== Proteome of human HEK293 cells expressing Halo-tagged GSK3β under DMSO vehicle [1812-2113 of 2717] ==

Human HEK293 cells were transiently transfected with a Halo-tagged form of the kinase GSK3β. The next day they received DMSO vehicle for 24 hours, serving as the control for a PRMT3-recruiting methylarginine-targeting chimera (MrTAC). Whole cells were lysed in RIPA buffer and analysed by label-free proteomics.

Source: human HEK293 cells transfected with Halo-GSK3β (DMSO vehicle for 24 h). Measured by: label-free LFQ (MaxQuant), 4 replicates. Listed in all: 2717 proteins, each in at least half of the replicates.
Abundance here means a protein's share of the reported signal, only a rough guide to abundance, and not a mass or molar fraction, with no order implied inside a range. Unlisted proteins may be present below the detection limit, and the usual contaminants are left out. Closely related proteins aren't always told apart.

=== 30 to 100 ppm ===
gene_name	name
AACS	Acetoacetyl-CoA synthetase
AASS	Alpha-aminoadipic semialdehyde synthase, mitochondrial
ABCB10	ATP-binding cassette sub-family B member 10, mitochondrial
ABCF3	ATP-binding cassette sub-family F member 3
ABRAXAS2	BRISC complex subunit Abraxas 2
ACAA1	3-ketoacyl-CoA thiolase, peroxisomal
ACACA	Acetyl-CoA carboxylase 1
ACOT9	Acyl-coenzyme A thioesterase 9, mitochondrial
ACSL1	Long-chain-fatty-acid--CoA ligase 1
ACTR10	Actin-related protein 10
ADD1	Alpha-adducin
ADPRS	ADP-ribosylhydrolase ARH3
ADRM1	Proteasomal ubiquitin receptor ADRM1
AKAP12	A-kinase anchor protein 12
AMPD2	AMP deaminase 2
ANAPC1	Anaphase-promoting complex subunit 1
ANKFY1	Rabankyrin-5
AP2A2	AP-2 complex subunit alpha-2
AP3S1	AP-3 complex subunit sigma-1
APPL1	DCC-interacting protein 13-alpha
AQR	RNA helicase aquarius
ARHGEF1	Rho guanine nucleotide exchange factor 1
ARHGEF2	Rho guanine nucleotide exchange factor 2
ARIH1	E3 ubiquitin-protein ligase ARIH1
ARL2	ADP-ribosylation factor-like protein 2
ARL2BP	ADP-ribosylation factor-like protein 2-binding protein
ARRB2	Beta-arrestin-2
ASCC3	Activating signal cointegrator 1 complex subunit 3
ASPSCR1	Tether containing UBX domain for GLUT4
ATG5	Autophagy protein 5
ATP6AP1	V-type proton ATPase subunit S1
ATP6V0A1	V-type proton ATPase 116 kDa subunit a 1
Atp6v1e1	V-type proton ATPase subunit E 1
ATP6V1G1/ATP6V1G2	V-type proton ATPase subunit G 1
ATP6V1H	V-type proton ATPase subunit H
BACC1	BPTF-associated chromatin complex component 1
BCAS2	Pre-mRNA-splicing factor SPF27
CADM1	Cell adhesion molecule 1
CAMK1	Calcium/calmodulin-dependent protein kinase type 1
CAMK2D	Calcium/calmodulin-dependent protein kinase type II subunit delta
CASP7	Caspase-7
CC2D1A	Coiled-coil and C2 domain-containing protein 1A
CDC23	Cell division cycle protein 23 homolog
CDK11B/CDK11A	Cyclin-dependent kinase 11B
CDK5	Cyclin-dependent kinase 5
CDK5RAP3	CDK5 regulatory subunit-associated protein 3
CELF2	CUGBP Elav-like family member 2
CHMP3	Charged multivesicular body protein 3
CLASP1	CLIP-associating protein 1
CLINT1	Clathrin interactor 1
CLPTM1L	Lipid scramblase CLPTM1L
CMAS	N-acylneuraminate cytidylyltransferase
COIL	Coilin
COQ6	Ubiquinone biosynthesis monooxygenase COQ6, mitochondrial
COQ8A	Atypical kinase COQ8A, mitochondrial
CPSF1	Cleavage and polyadenylation specificity factor subunit 1
CPT2	Carnitine O-palmitoyltransferase 2, mitochondrial
CRTAP	Cartilage-associated protein
CSK	Tyrosine-protein kinase CSK
CSNK1A1	Casein kinase I isoform alpha
CSNK1E	Casein kinase I isoform epsilon
CSRP2	Cysteine and glycine-rich protein 2
CSTF3	Cleavage stimulation factor subunit 3
CTPS2	CTP synthase 2
CWF19L1	CWF19-like protein 1
CYP51A1	Lanosterol 14-alpha demethylase
CYRIB	CYFIP-related Rac1 interactor B
DCK	Deoxycytidine kinase
DCTN4	Dynactin subunit 4
DCUN1D5	DCN1-like protein 5
DDX41	Probable ATP-dependent RNA helicase DDX41
DDX50	ATP-dependent RNA helicase DDX50
DDX52	Probable ATP-dependent RNA helicase DDX52
DDX56	Probable ATP-dependent RNA helicase DDX56
DHCR24	Delta(24)-sterol reductase
DHFR	Dihydrofolate reductase
DHRS7B	Dehydrogenase/reductase SDR family member 7B
DHX57	Putative ATP-dependent RNA helicase DHX57
DIMT1	Dimethyladenosine transferase
DNAAF10	Dynein axonemal assembly factor 10
DNAAF5	Dynein axonemal assembly factor 5
DNAJA3	DnaJ homolog subfamily A member 3, mitochondrial
DNAJC2	DnaJ homolog subfamily C member 2
DNPEP	Aspartyl aminopeptidase
DOCK7	Dedicator of cytokinesis protein 7
DPM1	Dolichol-phosphate mannosyltransferase subunit 1
DTD1	D-aminoacyl-tRNA deacylase 1
EHD4	EH domain-containing protein 4
EIF2B2	Translation initiation factor eIF2B subunit beta
EIF2B3	Translation initiation factor eIF2B subunit gamma
ELP2	Elongator complex protein 2
EMC2	ER membrane protein complex subunit 2
EMC7	Endoplasmic reticulum membrane protein complex subunit 7
EPS15L1	Epidermal growth factor receptor substrate 15-like 1
ERMP1	Endoplasmic reticulum metallopeptidase 1
ESYT2	Extended synaptotagmin-2
EXOC2	Exocyst complex component 2
FAH	Fumarylacetoacetase
FAHD2A/FAHD2B	Oxaloacetate tautomerase FAHD2A, mitochondrial
FAM120A	Constitutive coactivator of PPAR-gamma-like protein 1
FECH	Ferrochelatase, mitochondrial
GBF1	Golgi-specific brefeldin A-resistance guanine nucleotide exchange factor 1
GCA	Grancalcin
GIT1	ARF GTPase-activating protein GIT1
GLB1	Beta-galactosidase
GLRX5	Glutaredoxin-related protein 5, mitochondrial
GMPR2	GMP reductase 2
GNL2	Nucleolar GTP-binding protein 2
GPRC5A	Retinoic acid-induced protein 3
GTF3C1	General transcription factor 3C polypeptide 1
GTF3C3	General transcription factor 3C polypeptide 3
GTF3C4	General transcription factor 3C polypeptide 4
GTF3C5	General transcription factor 3C polypeptide 5
HCCS	Holocytochrome c-type synthase
HDHD5	Haloacid dehalogenase-like hydrolase domain-containing 5
HECTD1	E3 ubiquitin-protein ligase HECTD1
HIP1R	Huntingtin-interacting protein 1-related protein
HSPA13	Heat shock 70 kDa protein 13
IDH2	Isocitrate dehydrogenase [NADP], mitochondrial
IGF2BP2	Insulin-like growth factor 2 mRNA-binding protein 2
ILK	Scaffold protein ILK
ILVBL	2-hydroxyacyl-CoA lyase 2
INTS1	Integrator complex subunit 1
IPO11	Importin-11
IPO8	Importin-8
IRS4	Insulin receptor substrate 4
IST1	IST1 homolog
JAGN1	Protein jagunal homolog 1
KDSR	3-ketodihydrosphingosine reductase
KIF11	Kinesin-like protein KIF11
KIF23	Kinesin-like protein KIF23
KIFBP	KIF-binding protein
LANCL2	LanC-like protein 2
LARP7	La-related protein 7
LASP1	LIM and SH3 domain protein 1
LLGL1	Lethal(2) giant larvae protein homolog 1
LRPAP1	Alpha-2-macroglobulin receptor-associated protein
LRRC40	Leucine-rich repeat-containing protein 40
LRRC41	Leucine-rich repeat-containing protein 41
LSM1	U6 snRNA-associated Sm-like protein LSm1
MAP1S	Microtubule-associated protein 1S
MAP4K4/TNIK/MINK1	Mitogen-activated protein kinase kinase kinase kinase 4
MAVS	Mitochondrial antiviral-signaling protein
MCAT	Malonyl-CoA-acyl carrier protein transacylase, mitochondrial
MON2	Protein MON2 homolog
MPI	Mannose-6-phosphate isomerase
MPST	3-mercaptopyruvate sulfurtransferase
MRPL15	Large ribosomal subunit protein uL15m
MRPL17	Large ribosomal subunit protein bL17m
MRPL2	Large ribosomal subunit protein uL2m
MRPL20	Large ribosomal subunit protein bL20m
MRPL39	Large ribosomal subunit protein mL39
MRPL45	Large ribosomal subunit protein mL45
MRPL47	Large ribosomal subunit protein uL29m
MRPL58	Large ribosomal subunit protein mL62
MRPS25	Small ribosomal subunit protein mS25
MRPS34	Small ribosomal subunit protein mS34
MSI2	RNA-binding protein Musashi homolog 2
MTA1	Metastasis-associated protein MTA1
MYEF2	Myelin expression factor 2
MYO1B	Unconventional myosin-Ib
MYO1D	Unconventional myosin-Id
NCAPH	Condensin complex subunit 2
NCOA5	Nuclear receptor coactivator 5
NDUFA13	NADH dehydrogenase [ubiquinone] 1 alpha subcomplex subunit 13
NDUFA8	NADH dehydrogenase [ubiquinone] 1 alpha subcomplex subunit 8
NDUFAF2	NADH dehydrogenase [ubiquinone] 1 alpha subcomplex assembly factor 2
NEU1	Sialidase-1
NHERF1	Na(+)/H(+) exchange regulatory cofactor NHE-RF1
NIT1	Deaminated glutathione amidase
NKRF	NF-kappa-B-repressing factor
NME3	Nucleoside diphosphate kinase 3
NOC4L	Nucleolar complex protein 4 homolog
NOL9	Polynucleotide 5'-hydroxyl-kinase NOL9
NOP10	H/ACA ribonucleoprotein complex subunit 3
NRBP1	Nuclear receptor-binding protein
NT5C3B	7-methylguanosine phosphate-specific 5'-nucleotidase
NUCB1	Nucleobindin-1
NUDCD2	NudC domain-containing protein 2
NUDCD3	NudC domain-containing protein 3
NUDT11/NUDT10/NUDT4/…	Diphosphoinositol polyphosphate phosphohydrolase 3-beta
NUDT9	ADP-ribose pyrophosphatase, mitochondrial
NUP160	Nuclear pore complex protein Nup160
NUP188	Nucleoporin NUP188
NUP214	Nuclear pore complex protein Nup214
NUP37	Nucleoporin Nup37
NUP98	Nuclear pore complex protein Nup98-Nup96
NXF1	Nuclear RNA export factor 1
OCRL	Inositol polyphosphate 5-phosphatase OCRL
OGA	Protein O-GlcNAcase
OGT	UDP-N-acetylglucosamine--peptide N-acetylglucosaminyltransferase 110 kDa subunit
ORC3	Origin recognition complex subunit 3
OXSR1	Serine/threonine-protein kinase OSR1
PDCD2L	Programmed cell death protein 2-like
PDLIM7	PDZ and LIM domain protein 7
PDS5B	Sister chromatid cohesion protein PDS5 homolog B
PEA15	Astrocytic phosphoprotein PEA-15
PICALM	Phosphatidylinositol-binding clathrin assembly protein
PIH1D1	PIH1 domain-containing protein 1
PIP4K2C	Phosphatidylinositol 5-phosphate 4-kinase type-2 gamma
PKN2	Serine/threonine-protein kinase N2
PLAA	Phospholipase A-2-activating protein
PLBD2	Putative phospholipase B-like 2
PLIN3	Perilipin-3
PLK1	Serine/threonine-protein kinase PLK1
PLOD1	Procollagen-lysine,2-oxoglutarate 5-dioxygenase 1
PML	Protein PML
PNPO	Pyridoxine-5'-phosphate oxidase
POLR1A	DNA-directed RNA polymerase I subunit RPA1
POLR2A	DNA-directed RNA polymerase II subunit RPB1
POLR2L	DNA-directed RNA polymerases I, II, and III subunit RPABC5
PPIL3	Peptidyl-prolyl cis-trans isomerase-like 3
PPM1F	Protein phosphatase 1F
PPP1R12A	Protein phosphatase 1 regulatory subunit 12A
PPWD1	Peptidylprolyl isomerase domain and WD repeat-containing protein 1
PRC1	Protein regulator of cytokinesis 1
PRIM1	DNA primase small subunit
PRMT3	Protein arginine N-methyltransferase 3
PRPF31	U4/U6 small nuclear ribonucleoprotein Prp31
PRRC1	Protein PRRC1
PRRC2A	Protein PRRC2A
PSME2	Proteasome activator complex subunit 2
PSMG3	Proteasome assembly chaperone 3
PTBP3	Polypyrimidine tract-binding protein 3
PTK7	Inactive tyrosine-protein kinase 7
PTRHD1	Putative peptidyl-tRNA hydrolase PTRHD1
PUS7	Pseudouridylate synthase 7 homolog
RAB3GAP2	Rab3 GTPase-activating protein non-catalytic subunit
RACGAP1	Rac GTPase-activating protein 1
RAD21	Double-strand-break repair protein rad21 homolog
RAI14	Ankycorbin
RANBP9	Ran-binding protein 9
RBM28	RNA-binding protein 28
RBPJ	Recombining binding protein suppressor of hairless
RCN2	Reticulocalbin-2
RHOT1	Mitochondrial Rho GTPase 1
RMDN3	Regulator of microtubule dynamics protein 3
RNF40	E3 ubiquitin-protein ligase BRE1B
RRS1	Ribosome biogenesis regulatory protein homolog
SAMD4B	Protein Smaug homolog 2
SCFD1	Sec1 family domain-containing protein 1
SCRIB	Protein scribble homolog
SDCBP	Syntenin-1
SDSL	Serine dehydratase-like
SEC24A	Protein transport protein Sec24A
SEPTIN10	Septin-10
SGPL1	Sphingosine-1-phosphate lyase 1
SH3BGRL3	SH3 domain-binding glutamic acid-rich-like protein 3
SHPK	Sedoheptulokinase
SLC35A4	SLC35A4 upstream open reading frame protein
SLC35B2	Adenosine 3'-phospho 5'-phosphosulfate transporter 1
SLC38A2	Sodium-coupled neutral amino acid symporter 2
SLC4A1AP	Kanadaptin
SMARCE1	SWI/SNF-related matrix-associated actin-dependent regulator of chromatin subfamily E member 1
SNAP23	Synaptosomal-associated protein 23
SNAPIN	SNARE-associated protein Snapin
SNX1	Sorting nexin-1
SNX6	Sorting nexin-6
SOAT1	Sterol O-acyltransferase 1
SPC25	Kinetochore protein Spc25
SRPRA	Signal recognition particle receptor subunit alpha
SRRM1	Serine/arginine repetitive matrix protein 1
SSBP1	Single-stranded DNA-binding protein, mitochondrial
SUCLG2	Succinate--CoA ligase [GDP-forming] subunit beta, mitochondrial
SUMF2	Inactive C-alpha-formylglycine-generating enzyme 2
SUPV3L1	ATP-dependent RNA helicase SUPV3L1, mitochondrial
SYMPK	Symplekin
SYNJ2BP	Synaptojanin-2-binding protein
TAB1	TGF-beta-activated kinase 1 and MAP3K7-binding protein 1
TBL2	Transducin beta-like protein 2
TELO2	Telomere length regulation protein TEL2 homolog
THOC1	THO complex subunit 1
TMEM65	Transmembrane protein 65
TOR1AIP2	Torsin-1A-interacting protein 2
TRAPPC5	Trafficking protein particle complex subunit 5
TRIM26	Tripartite motif-containing protein 26
TRIM33	E3 ubiquitin-protein ligase TRIM33
TRIP6	Thyroid receptor-interacting protein 6
TRMT10C	tRNA methyltransferase 10 homolog C
TRMT1L	tRNA (guanine(27)-N(2))-dimethyltransferase
TSPAN6	Tetraspanin-6
TTC4	Tetratricopeptide repeat protein 4
TUBGCP2	Gamma-tubulin complex component 2
TWF2	Twinfilin-2
TXNDC9	Thioredoxin domain-containing protein 9
TXNRD2	Thioredoxin reductase 2, mitochondrial
UBE2C	Ubiquitin-conjugating enzyme E2 C
UBE2Z	Ubiquitin-conjugating enzyme E2 Z
UBLCP1	Ubiquitin-like domain-containing CTD phosphatase 1
UQCR10	Cytochrome b-c1 complex subunit 9
UTP6	U3 small nucleolar RNA-associated protein 6 homolog
VPS16	Vacuolar protein sorting-associated protein 16 homolog
VPS25	Vacuolar protein-sorting-associated protein 25
VPS33A	Vacuolar protein sorting-associated protein 33A
VPS45	Vacuolar protein sorting-associated protein 45
VPS53	Vacuolar protein sorting-associated protein 53 homolog
VRK1	Serine/threonine-protein kinase VRK1
WDR75	WD repeat-containing protein 75
WIPI2	WD repeat domain phosphoinositide-interacting protein 2
YME1L1	ATP-dependent zinc metalloprotease YME1L1
YTHDC2	3'-5' RNA helicase YTHDC2
ZCCHC3	Zinc finger CCHC domain-containing protein 3